UL32 (Tegument protein pp150), Human cytomegalovirus [Q6SW99]

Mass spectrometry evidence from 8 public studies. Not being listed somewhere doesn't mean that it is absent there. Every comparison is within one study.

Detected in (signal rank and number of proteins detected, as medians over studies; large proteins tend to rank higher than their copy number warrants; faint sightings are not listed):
HFFF2 cells (Homo sapiens with Human betaherpesvirus 5) [rank 150 of 6800 (1 study)]
fibroblasts (Homo sapiens with human cytomegalovirus) [rank 620 of 6600 (1 study)]
HFFF-TERT fibroblasts (Homo sapiens with Human betaherpesvirus 5) [rank 870 of 7000 (2 studies, 79 to 1700)]
HFFF-TERT fibroblasts (Homo sapiens with human cytomegalovirus) [rank 940 of 5800 (1 study)]

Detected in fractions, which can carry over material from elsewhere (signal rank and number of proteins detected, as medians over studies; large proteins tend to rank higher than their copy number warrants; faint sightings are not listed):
virions (Human betaherpesvirus 5 with Homo sapiens) [rank 4 of 2300 (2 studies, 3 to 4)]
fibroblasts, virions (human cytomegalovirus with Homo sapiens) [rank 3 of 400 (1 study)]